# Nosip Nitric oxide synthase-interacting protein, Mus musculus

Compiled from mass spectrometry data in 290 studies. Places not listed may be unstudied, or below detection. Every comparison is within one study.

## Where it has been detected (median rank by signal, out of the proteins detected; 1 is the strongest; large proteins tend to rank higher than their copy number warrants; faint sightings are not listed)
- activated CD4+ T cells — no. 1200 of 4600 (2 studies, 1100 to 1300)
- CGR8 cells — no. 1500 of 6000 (1 study)
- Hoxb8-FL cells — no. 990 of 2600 (1 study)
- induced regulatory T cells — no. 1300 of 3800 (1 study)
- neocortex — no. 1700 of 5100 (1 study)
- CD8+ T cells — no. 1900 of 6600 (13 studies, middle half 1700 to 2300)
- preCFU-E bone marrow progenitors — no. 1600 of 4400 (1 study)
- N9 microglia — no. 1900 of 6300 (1 study)
- RAW264.7 cells (Mus musculus with Streptococcus suis) — no. 1300 of 2800 (1 study)
- E0771 cells — no. 1900 of 6000 (1 study)
- small cell lung cancer cells — no. 1900 of 5700 (1 study)
- naive CD4+ T cells — no. 1700 of 4200 (2 studies, 1500 to 1800)
- embryonic stem cells — no. 1900 of 5000 (23 studies, middle half 1500 to 2100)
- Th17 cells — no. 2000 of 6000 (1 study)
- neuroblastoma tumor — no. 2400 of 8200 (2 studies)
- posterior presomitic mesoderm — no. 2300 of 7400 (1 study)
- hematopoietic progenitor cells — no. 2200 of 6600 (1 study)
- pluripotent stem cells — no. 2300 of 7000 (1 study)
- cytotoxic T cells — no. 2200 of 6600 (5 studies, 1400 to 2900)
- CD4+ T cells — no. 2200 of 6600 (8 studies, middle half 1900 to 2400)
- mammary tumor cells — no. 1400 of 2700 (1 study)
- preMegE bone marrow progenitors — no. 1800 of 4200 (1 study)
- pancreatic cancer cells — no. 2400 of 7100 (1 study)
- mast cells — no. 2300 of 6600 (1 study)
- spleen B cells — no. 2200 of 5900 (2 studies, 2100 to 2400)
- skin fibroblasts — no. 2200 of 5400 (1 study)
- naive CD8+ T cells — no. 2000 of 4700 (2 studies, 2000 to 2100)
- anterior presomitic mesoderm — no. 2600 of 7500 (1 study)
- B cells — no. 2100 of 4700 (2 studies, 2000 to 2200)
- thymus — no. 2700 of 7800 (3 studies, 1900 to 3100)
- neural retina — no. 2400 of 6200 (2 studies, 2200 to 2600)
- T cells — no. 2400 of 6100 (3 studies, 1800 to 3600)
- natural killer cells — no. 2100 of 4600 (2 studies, 2000 to 2100)
- Pfa1 cells — no. 2000 of 4100 (1 study)
- AML12 cells — no. 2300 of 5800 (2 studies, 2300 to 2400)
- blood progenitor cells — no. 2800 of 8300 (1 study)
- cortical neurons (Mus musculus with West Nile virus) — no. 2200 of 4800 (1 study)
- blastocyst — no. 2100 of 4400 (3 studies, 1000 to 2300)
- B16-F10 cells — no. 2700 of 7400 (1 study)
- lung tumor — no. 2100 of 4400 (1 study)
- leukemia stem cells — no. 2500 of 6100 (2 studies, 2300 to 2700)
- muscle stem cells — no. 2500 of 5800 (2 studies, 1800 to 3200)
- spermatocytes — no. 2700 of 7000 (1 study)
- activated B cells — no. 2900 of 7800 (2 studies, 2100 to 3700)
- spinal cord stem cell cultures — no. 2300 of 4900 (1 study)
- embryo head — no. 2900 of 7400 (1 study)
- microglia — no. 2700 of 6700 (6 studies, 1900 to 4200)
- Hoxb8 progenitor cells — no. 2300 of 4800 (1 study)
- kidney medullary cells — no. 2200 of 4200 (1 study)
- gastruloids — no. 2400 of 5000 (1 study)
- bone marrow pro/pre-B cells — no. 2200 of 4200 (1 study)
- cerebellum — no. 2900 of 6900 (3 studies, 2500 to 4700)
- somites — no. 3000 of 7500 (1 study)
- bone marrow monocytes — no. 2200 of 4100 (1 study)
- BMA3.1A7 cells — no. 2600 of 5500 (1 study)
- MutuDC cells — no. 2800 of 6400 (1 study)
- BV-2 cells — no. 2800 of 6200 (3 studies, 2200 to 5000)
- C2C12 cells — no. 2700 of 6100 (2 studies, 2400 to 3100)
- lymph node T cells — no. 3000 of 7000 (1 study)
- inhibitory forebrain neurons — no. 2200 of 3800 (1 study)
- head — no. 2700 of 5800 (1 study)
- embryo — no. 2700 of 5700 (1 study)
- immortalized bone marrow-derived macrophages — no. 2400 of 4400 (3 studies, 2300 to 2900)
- NIH-3T3 cells — no. 2700 of 5700 (5 studies, 2400 to 2900)
- embryonic fibroblasts — no. 2900 of 6400 (17 studies, middle half 2600 to 3400)
- retinal progenitor cells — no. 2500 of 4700 (1 study)
- intestinal crypts — no. 2300 of 4100 (1 study)
- NCU10K cells — no. 2200 of 3600 (1 study)
- neural stem cells — no. 2300 of 4000 (3 studies, 1800 to 2500)
- B16 cells — no. 2700 of 5600 (1 study)
- Neuro-2a cells — no. 3100 of 7200 (2 studies, 2300 to 4000)
- cultured microglia — no. 3100 of 7000 (1 study)
- spleen — no. 3200 of 7800 (8 studies, middle half 2400 to 3500)
- Ba/F3 cells — no. 2800 of 5700 (1 study)
- bEnd.3 cells — no. 2700 of 5600 (1 study)
- splenic red pulp macrophages — no. 3000 of 6400 (1 study)
- forebrain excitatory neurons — no. 2600 of 4700 (1 study)
- testis — no. 3300 of 7800 (4 studies, 2700 to 4600)
- KPK cells — no. 2300 of 3700 (1 study)
- IMG microglial cells — no. 3300 of 7700 (2 studies, 3100 to 3500)
- immortalized macrophages — no. 2700 of 4900 (1 study)
- glomerulus — no. 3300 of 7400 (2 studies, 1800 to 4700)
- lineage-negative bone marrow cells — no. 2400 of 4000 (1 study)
- AML cells — no. 2900 of 5600 (1 study)
- activated splenocytes — no. 2700 of 5000 (1 study)
- cortical astrocytes — no. 3100 of 6500 (1 study)
- morula — no. 2500 of 4300 (2 studies, 1800 to 3200)
- mIMCD-3 cells — no. 2800 of 5100 (2 studies, 2700 to 2900)
- cardiac outflow tract — no. 3100 of 6200 (1 study)
- embryonic cerebral cortex — no. 3100 of 6200 (2 studies, 3000 to 3100)
- spermatogonia — no. 3000 of 5900 (2 studies, 2900 to 3200)
- round spermatids — no. 3100 of 6100 (2 studies, 3000 to 3100)
- skeletal muscle — no. 3200 of 6500 (3 studies, 2200 to 4600)
- marginal zone B cells — no. 2800 of 4900 (1 study)
- KP-1 cells — no. 2400 of 3600 (1 study)
- splenic marginal zone B cells — no. 2800 of 4900 (1 study)
- ovary — no. 3500 of 7900 (1 study)
- NSC-34 cells — no. 3200 of 6300 (1 study)
- gastric epithelial cells — no. 2600 of 4400 (1 study)
- paw skin — no. 3300 of 6900 (2 studies, 2900 to 3800)
- kidney tubules — no. 3000 of 5600 (1 study)
- colon (Mus musculus with Citrobacter rodentium) — no. 2800 of 4700 (1 study)
- RAW264.7 cells — no. 3000 of 5300 (3 studies, 2400 to 3200)
- retina — no. 2800 of 4600 (8 studies, middle half 2200 to 3200)
- Th2 cells — no. 3500 of 7200 (2 studies, 3200 to 3700)
- T-cell blasts — no. 2600 of 4100 (1 study)
- J774A.1 cells — no. 3200 of 5900 (1 study)
- cortical neurons — no. 3300 of 6200 (4 studies, 2000 to 4100)
- dorsal root ganglion — no. 3900 of 8800 (2 studies, 3900 to 4000)
- fibroblasts — no. 3700 of 7900 (1 study)
- primary myoblasts — no. 3300 of 6000 (1 study)
- cerebral cortex — no. 3400 of 6300 (3 studies, 1900 to 5800)
- brain endothelial cells — no. 3200 of 5500 (1 study)
- Hoxb8-derived macrophages — no. 3100 of 5100 (2 studies, 2800 to 3300)
- CLU177 cells — no. 2700 of 4100 (1 study)
- colon — no. 3900 of 8200 (4 studies, 1800 to 4700)
- MH22a cells — no. 3400 of 6300 (1 study)
- primary hepatocytes — no. 3000 of 4900 (2 studies, 2800 to 3300)
- spinal cord macrophages — no. 4000 of 8400 (1 study)
- ML-1 cells — no. 3700 of 7000 (1 study)
- peritoneal macrophages — no. 3600 of 6800 (1 study)
- MIN6 cells — no. 4100 of 8300 (1 study)
- kidney glomerulus — no. 4200 of 8800 (1 study)
- pancreatic islets — no. 4100 of 8500 (2 studies, 3200 to 5100)
- cortical GFP-negative cells — no. 3100 of 4700 (1 study)
- bone marrow-derived macrophages — no. 3600 of 6300 (6 studies, 2600 to 3900)
- iKras PDAC cells — no. 3300 of 5100 (1 study)
- tenocytes — no. 3600 of 6200 (1 study)
- astrocytes — no. 3800 of 6800 (2 studies, 3600 to 4000)
- hepatoma cells — no. 4300 of 8600 (1 study)
- cancer-associated fibroblasts — no. 3400 of 5500 (1 study)
- blood myeloid cells — no. 3600 of 6000 (1 study)
- LM3 cells — no. 3500 of 5800 (1 study)
- γδT17 cells — no. 3700 of 6100 (1 study)
- lung — no. 3800 of 6600 (9 studies, middle half 3300 to 4900)
- spinal cord neural stem cells — no. 3600 of 5400 (1 study)
- femur — no. 3800 of 6200 (1 study)
- pancreas — no. 4400 of 7900 (1 study)
- primary neurons — no. 4700 of 9200 (1 study)
- liver sinusoidal endothelial cells — no. 4000 of 6500 (1 study)
- podocytes — no. 4300 of 7400 (1 study)
- forearm bone — no. 4000 of 6400 (1 study)
- pelvis — no. 3900 of 6100 (1 study)
- LLC cells — no. 3700 of 5500 (1 study)
- Hepa 1-6 cells — no. 4000 of 6100 (2 studies, 2900 to 5200)
- striatum — no. 4600 of 7700 (2 studies, 3800 to 5300)
- intestine — no. 4700 of 7800 (2 studies, 4100 to 5200)
- colon epithelium (Mus musculus with Citrobacter rodentium) — no. 4200 of 6300 (1 study)
- hippocampus — no. 4600 of 7500 (2 studies, 3600 to 5700)
- subcutaneous adipose tissue — no. 5100 of 8700 (1 study)
- colon epithelial cells — no. 4600 of 6800 (3 studies, 1800 to 4600)
- visceral adipose tissue — no. 5200 of 8700 (1 study)
- kidney — no. 4900 of 7800 (4 studies, 2700 to 5800)
- spinal cord — no. 4600 of 6900 (1 study)
- liver — no. 4700 of 7000 (9 studies, middle half 2800 to 5800)
- hippocampal neurons — no. 5100 of 8000 (1 study)
- brain — no. 5200 of 7700 (4 studies, 4400 to 6000)
- glomeruli — no. 5900 of 9700 (1 study)
- brown adipose tissue — no. 5300 of 7900 (1 study)

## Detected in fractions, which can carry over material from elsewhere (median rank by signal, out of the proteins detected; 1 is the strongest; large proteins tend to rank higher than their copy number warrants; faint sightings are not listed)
- RAW264.7 cells, phagosomes — no. 200 of 2800 (1 study)
- liver, pericentric heterochromatin — no. 480 of 2100 (1 study)
- early differentiated embryonic stem cells, chromatin — no. 690 of 4200 (1 study)
- brain, pericentric heterochromatin — no. 600 of 2800 (1 study)
- liver, nucleus — no. 640 of 2800 (1 study)
- embryonic stem cells, chromatin — no. 750 of 3300 (6 studies, 500 to 1000)
- brain, nucleus — no. 810 of 3100 (1 study)
- embryonic stem cells, nucleus — no. 1300 of 6700 (1 study)
- epiblast stem cells, chromatin — no. 1100 of 4000 (1 study)
- bone marrow, membranes — no. 1800 of 8500 (1 study)
- bone marrow, cytoplasm — no. 2000 of 7300 (1 study)

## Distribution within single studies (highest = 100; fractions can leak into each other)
- blastocyst 100, morula 55, 4-cell embryo 27, 8-cell embryo 23, down to MII oocytes 10
- microglia 100, cultured microglia 38, BV-2 cells 10
- dorsal spinal cord 100, paw skin 61, dorsal root ganglion 44, sciatic nerve 24
- cerebellum 100, olfactory bulb 79, hippocampus 53, tectum 53, down to septum 45

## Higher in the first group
- blastocyst vs full-grown oocyte, in blastocysts from C57BL/6J female x PWK/PhJ male mice, cultured in vitro from 8-cell embryos vs full-grown oocytes of C57BL/6J female mice: quantified only in Blastocyst (n=2)
- Compound 27 Elovl1 inhibitor (7 days) vs vehicle, in membrane fraction of bone marrow cells from INR leukemic mice co-cultured with bone marrow endothelial cells: 2.2× (n=3)
- DSS colitis day 10 vs healthy, in decellularized extracellular matrix of colon from mice: 2× (n=5)
- Hpb infection (day 14) vs naive, in mast cell ST2 cKO mice, in duodenum of adult MCPT5Cre x ST2f/f mast cell ST2 conditional knockout mice: 1.5× (n=4)
- day 3 vs day 0 of reprogramming, wild-type, in mouse embryonic fibroblasts and early iPSC colonies during reprogramming with Yamanaka factors: 1.6× (n=3)
- day 3 vs day 0 of reprogramming, CYLD-deficient, in mouse embryonic fibroblasts and early iPSC colonies during reprogramming with Yamanaka factors: 1.9× (n=3)
- Lonp1 siRNA knockdown vs non-targeting siRNA, both in Clpp knockout cells, in immortalized mouse embryonic fibroblasts: quantified only in CLPP KO + LONP1 KD (n=3)
- 48 h vs 0 h, in mouse embryonic stem cell-derived gastruloids: 2.4× (n=3)
- 72 h vs 0 h, in mouse embryonic stem cell-derived gastruloids: 1.9× (n=3)
- 96 h vs 0 h, in mouse embryonic stem cell-derived gastruloids: 1.6× (n=3)
- 10 µM remdesivir vs infected DMSO control, in mouse H2.35 liver epithelial cells: 3.1× (n=3)
- 32 °C vs 37 °C, both in 350 mOsm/l medium, in quiescent primary lung fibroblasts from mice, grown to confluence in culture: 1.5× (n=2)
- morula vs 8-cell embryo, in mouse oocytes and preimplantation embryos: 2× (n=3)
- 24 h 2D culture of primary hepatocytes vs whole liver, in primary hepatocytes isolated from liver of adult male C57BL/6NTac mice and 2D-cultured vs liver of adult male C57BL/6NTac mice: quantified only in Cultured 24 h (n=8)
- early diplotene vs late pachytene spermatocytes, in sorted male germ cells from mouse testis: 1.6× (n=3)

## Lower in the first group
- TLR9 ligand added vs none, in wild-type B cells stimulated with anti-IgM and anti-CD40, in splenic CD23+ B cells from mice, purified and stimulated in vitro: 1.5× (n=4)
- TLR9 ligand added vs none, in Rock1 knockout B cells stimulated with anti-IgM and anti-CD40, in splenic CD23+ B cells from mice, purified and stimulated in vitro: 1.5× (n=4)
- 4 weeks vs 1 week of age, in brain of C57BL/6J mice: 1.6× (n=9)
- CRM12 C. rodentium-attached cells (6 dpi) vs uninfected, in EpCAM+ colonic epithelial cells sorted from distal colon of C57BL/6 mice: 1.4× (n=3)
- Clpp knockout vs control, both with non-targeting siRNA, in immortalized mouse embryonic fibroblasts: quantified only in control (n=3)
- Clpp knockout plus Lonp1 knockdown vs control, in immortalized mouse embryonic fibroblasts: 1.8× (n=3)
- CHIR99021 only (PD0325901 withdrawn) for 3 days vs 2iL, in mouse E14Tg2a embryonic stem cells: 1.7× (n=3)
- 6-AN/Cys@ZIF-8 (24 h) vs untreated, in mouse Hepa1-6 hepatoma cells: 2.3× (n=4)
- day 4 neutrophils vs day 0 progenitors, control cells, in neutrophils differentiated from mouse Hoxb8 cells for 4 days vs mouse Hoxb8 cell-derived progenitors, before differentiation: 1.7× (n=3)
- 4 weeks vs 1 week of age, in kidney of C57BL/6J mice: 2× (n=10)
- Neisseria OMVs (50 µg/mL, 24 h) vs PBS, in mouse macrophages in culture: 1.7× (n=3)
- cycloheximide vs control, in mouse NIH/3T3 fibroblasts: 1.9× (n=4)
- IFN-γ activation vs resting, in phagosomes isolated from RAW264.7 mouse macrophages: 2× (n=3)
- round spermatids vs late diplotene spermatocytes, in sorted male germ cells from mouse testis: 1.5× (n=3)
- zygotene vs leptotene spermatocytes, in sorted male germ cells from mouse testis: 1.8× (n=3)
- IRE1 knockout vs wild type, in murine T cells: 1.7× (n=3)
- NHWD870 (4 mg/kg, 3 weeks) vs untreated, in testis of six-week-old male C57 mice: 1.3× (n=3)

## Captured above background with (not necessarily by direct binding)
- HA-IKZF1 wild-type pull-down vs control cells pull-down, in anti-HA pull-downs from mouse B3 pre-B cells: 19× (n=3)
- Smarca5-FLAG pull-down vs untagged wild-type control pull-down, in anti-FLAG pull-downs from nuclear lysates of mouse embryonic stem cells: quantified only in Smarca5-FLAG (n=3)
- PROX1 pull-down vs control IgG, in anti-PROX1 and control IgG chromatin pull-downs from crosslinked nuclear extracts of liver of adult C57BL/6N mice: quantified only in PROX1 (n=4)

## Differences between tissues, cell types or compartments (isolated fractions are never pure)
- cerebellum vs frontal cortex, in Mus musculus: 1.8× higher (n=8)
- dorsal spinal cord vs dorsal root ganglia, in Mus musculus: 2.3× higher (n=6)
- outer nuclear layer vs photoreceptor segments, in control mice, in Mus musculus: 12× higher (n=6)
- thymus vs spleen, in Mus musculus: 1.9× higher (n=3)

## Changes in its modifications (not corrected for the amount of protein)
- T168 phosphorylation (Q9D6T0): etoposide (0.5 µM, 4 h) vs untreated, in mouse embryonic stem cells grown in SILAC medium: 4.2× lower (n=2)